**Zea mays ndhJ – NAD(P)H-quinone oxidoreductase subunit J, chloroplastic**

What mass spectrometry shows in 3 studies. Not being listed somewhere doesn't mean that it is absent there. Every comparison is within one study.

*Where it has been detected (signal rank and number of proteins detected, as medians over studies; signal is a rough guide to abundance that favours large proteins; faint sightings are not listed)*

* leaf	rank 510 of 1400 (2 studies, 200 to 820)

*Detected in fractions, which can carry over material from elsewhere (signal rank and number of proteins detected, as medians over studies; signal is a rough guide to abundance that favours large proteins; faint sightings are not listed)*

* leaf, depleted of abundant proteins	rank 540 of 2100 (1 study)

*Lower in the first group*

* RuBisCO-depleted leaf extracts of maize inbred B73 | drought (10 days) vs well-watered, in inbred B73 | 2-fold (n=3)
* leaves of popcorn maize seedlings of the osmotic-tolerant inbred line 1824-2 | PEG osmotic stress vs control in tolerant line | 2.7-fold (n=3)
* leaves of popcorn maize seedlings of the osmotic-sensitive inbred line 1877-3 | PEG osmotic stress vs control in sensitive line | 13-fold (n=3)